# UGGT1 (UDP-glucose glycoprotein glucosyltransferase 1), Felis catus

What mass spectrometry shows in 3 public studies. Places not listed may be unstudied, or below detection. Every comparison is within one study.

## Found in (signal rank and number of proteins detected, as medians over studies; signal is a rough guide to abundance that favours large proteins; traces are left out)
• renal cortex; #190 of 2600 (1 study)
• oocytes; #330 of 3200 (1 study)
• renal medulla; #380 of 2400 (1 study)
• connective tissue; #960 of 1800 (1 study)
• skeletal muscle; #1300 of 2100 (1 study)